Staphylococcus aureus PPM-type phosphatase domain-containing protein (SAOUHSC_01186)

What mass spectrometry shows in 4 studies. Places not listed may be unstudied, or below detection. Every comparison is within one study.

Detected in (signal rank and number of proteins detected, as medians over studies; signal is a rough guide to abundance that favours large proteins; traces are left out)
• cultured cells  #800 of 1600 (4 studies, 590 to 830)

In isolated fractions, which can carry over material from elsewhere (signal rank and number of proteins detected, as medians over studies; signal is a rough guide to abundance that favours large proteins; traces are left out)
• cultured cells, cell surface  #210 of 750 (1 study)

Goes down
• sorafenib (1.5 µM) vs DMSO — culture supernatant of Staphylococcus aureus NCTC 8325 cells — 13-fold (n=4)
• sorafenib vs control analog SFN-C — culture supernatant of Staphylococcus aureus NCTC 8325 cells — 12-fold (n=4)
• stp deletion vs wild type — Staphylococcus aureus cultures exposed to acidic DMEM — quantified only in wild type (n=4)